# BP3465 – Activator of Hsp90 ATPase homologue 1/2-like C-terminal domain-containing protein in Bordetella pertussis

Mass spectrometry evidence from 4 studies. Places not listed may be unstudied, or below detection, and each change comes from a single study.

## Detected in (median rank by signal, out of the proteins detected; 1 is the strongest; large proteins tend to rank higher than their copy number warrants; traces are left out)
cultured cells  no. 340 of 1500 (4 studies, 330 to 660)

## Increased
Bordetella pertussis Tohama I cultured in Steiner-Scholte medium | iron-depleted vs iron-replete medium, hfq mutant | quantified only in hfq mutant iron-depleted (n=4)

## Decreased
Bordetella pertussis Tohama I cultured in Steiner-Scholte medium | hfq deletion vs wild type, both in iron-replete medium | quantified only in WT iron-replete (n=4)